## Rattus norvegicus Col5a1 (Collagen alpha-1(V) chain)

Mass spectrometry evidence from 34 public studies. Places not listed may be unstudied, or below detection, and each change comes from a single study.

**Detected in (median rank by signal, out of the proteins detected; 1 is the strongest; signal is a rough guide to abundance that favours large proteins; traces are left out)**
• skin: no. 41 of 780 (1 study)
• biotube graft: no. 130 of 1600 (1 study)
• astrocytes: no. 260 of 3700 (1 study)
• tendon: no. 70 of 220 (1 study)
• skeletal muscle: no. 460 of 2600 (2 studies, 400 to 520)
• cerebrospinal fluid: no. 340 of 990 (1 study)
• muscle: no. 430 of 1400 (1 study)
• cardiac fibroblasts: no. 620 of 2800 (1 study)
• lung: no. 970 of 5100 (3 studies, 890 to 6700)
• submandibular gland: no. 970 of 4700 (1 study)
• bone marrow mesenchymal stromal cells: no. 1500 of 7300 (1 study)
• colon: no. 770 of 1800 (1 study)
• heart: no. 1300 of 4600 (5 studies, 490 to 2000)
• R28 cells: no. 1300 of 4200 (1 study)
• spleen: no. 1100 of 2600 (1 study)
• cardiomyocyte-neuron co-culture: no. 1100 of 2500 (1 study)
• prostate: no. 1500 of 3900 (1 study)
• atrial cardiomyocytes: no. 1800 of 4400 (1 study)
• Sertoli cells: no. 1800 of 4400 (1 study)
• cardiomyocytes: no. 1800 of 4000 (3 studies, 720 to 2700)
• testis: no. 1500 of 2900 (3 studies, 960 to 2300)
• kidney: no. 1500 of 2900 (3 studies, 1200 to 2800)
• ovary: no. 1500 of 2400 (1 study)
• heart ventricle: no. 1500 of 2100 (1 study)
• trigeminal ganglion: no. 3000 of 4800 (1 study)
• glomerulus: no. 3700 of 6200 (1 study)
• primitive heart tube: no. 4300 of 7100 (1 study)

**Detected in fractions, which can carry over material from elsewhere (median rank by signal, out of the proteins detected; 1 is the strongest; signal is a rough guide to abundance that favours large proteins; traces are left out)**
• neonatal ventricular myocytes, culture medium: no. 70 of 620 (1 study)
• cardiomyocytes, membranes and myofilaments: no. 430 of 1500 (1 study)
• L6 myoblasts, membranes: no. 1000 of 6200 (1 study)

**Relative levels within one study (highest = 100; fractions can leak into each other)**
• heart 100, skeletal muscle 85, testis 40, lung 39, down to liver 5
• skeletal muscle 100, lung 31, testis 10, kidney 7

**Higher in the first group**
• Tbx18 transduction vs GFP transduction [neonatal rat ventricular myocytes in culture]: 2-fold (n=5)

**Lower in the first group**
• 3 days of differentiation vs undifferentiated myoblasts [membrane-enriched fraction of rat L6 myoblast cell line differentiated into myotubes]: 2.2-fold (n=3)
• 7-day myotubes vs undifferentiated myoblasts [membrane-enriched fraction of rat L6 myoblast cell line differentiated into myotubes]: 3.7-fold (n=3)

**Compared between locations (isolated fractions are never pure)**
• defect callus with scaffold vs contralateral bone, non-diabetic rats, 21 days [femoral bone tissue of rats]: 1.7-fold lower (n=4)
• defect callus with scaffold vs contralateral bone, diabetic rats, 21 days [femoral bone tissue of rats]: 1.4-fold lower (n=4)
• kidney vs lung [Rattus norvegicus]: 2.5-fold lower (n=8, technical repeats)
• lung vs kidney [Rattus norvegicus]: 3.8-fold higher (n=4)
• leg muscle vs kidney [Rattus norvegicus]: 13-fold higher (n=4)